Title: MGAL_10B022338, Peptidyl-prolyl cis-trans isomerase, Mytilus galloprovincialis [A0A8B6C6Z2]

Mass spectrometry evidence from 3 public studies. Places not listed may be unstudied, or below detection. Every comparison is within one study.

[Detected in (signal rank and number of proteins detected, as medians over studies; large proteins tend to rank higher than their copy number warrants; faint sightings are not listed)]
oocytes  #150 of 2700 (1 study)
gill  #270 of 3600 (1 study)
hemocytes  #210 of 1100 (1 study)